**Rattus norvegicus ERC protein 2 (Erc2)**

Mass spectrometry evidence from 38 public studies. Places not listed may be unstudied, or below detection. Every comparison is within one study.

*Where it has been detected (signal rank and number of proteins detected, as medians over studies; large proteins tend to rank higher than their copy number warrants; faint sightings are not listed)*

- NR8383 cells: rank 55 of 1300 (1 study)
- lateral septum: rank 140 of 3800 (1 study)
- medial prefrontal cortex: rank 270 of 4500 (1 study)
- visual cortex: rank 210 of 1900 (1 study)
- hippocampus: rank 520 of 4400 (9 studies, middle half 460 to 920)
- medial amygdala: rank 550 of 4500 (1 study)
- neocortex: rank 650 of 3300 (1 study)
- nucleus accumbens: rank 890 of 5900 (2 studies, 350 to 1400)
- cerebral cortex: rank 970 of 3900 (1 study)
- frontal cortex: rank 1200 of 5800 (2 studies, 420 to 2000)
- neurointermediate lobe of pituitary: rank 1400 of 7400 (2 studies, 1300 to 1400)
- spinal cord: rank 1700 of 6200 (3 studies, 1100 to 2000)
- brain: rank 1300 of 3400 (6 studies, 850 to 1800)
- cerebellum molecular layer: rank 1700 of 5100 (1 study)
- cerebellar white matter: rank 1900 of 4900 (1 study)
- cortical neurons: rank 2300 of 4700 (1 study)
- cardiomyocytes: rank 2500 of 5500 (1 study)
- kidney tubules: rank 2900 of 5900 (1 study)
- lung: rank 3100 of 6400 (2 studies, 1800 to 4400)
- glomerulus: rank 3500 of 6200 (1 study)

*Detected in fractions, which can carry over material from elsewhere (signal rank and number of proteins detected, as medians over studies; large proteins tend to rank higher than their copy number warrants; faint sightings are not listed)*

- forebrain, postsynaptic density lattice: rank 12 of 360 (1 study)
- frontal cortex, synaptosomes: rank 260 of 6700 (1 study)
- hippocampus, synaptoneurosomes: rank 490 of 3800 (1 study)
- hippocampus, synaptosomes: rank 390 of 2100 (1 study)
- prefrontal cortex, synaptosomes: rank 520 of 1800 (1 study)

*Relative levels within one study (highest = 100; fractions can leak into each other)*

- brain 100, lung 16, heart 16, liver 15, down to testis 6
- fractions of INS-1E cells: nucleus 100, whole 12, cytoplasm 10, membranes 8

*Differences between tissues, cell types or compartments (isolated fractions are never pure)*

- Rattus norvegicus INS-1E cells | nucleus vs total lysate | 7.6x higher (n=3)
- Rattus norvegicus | liver vs brain | 7.3x lower (n=8, technical repeats)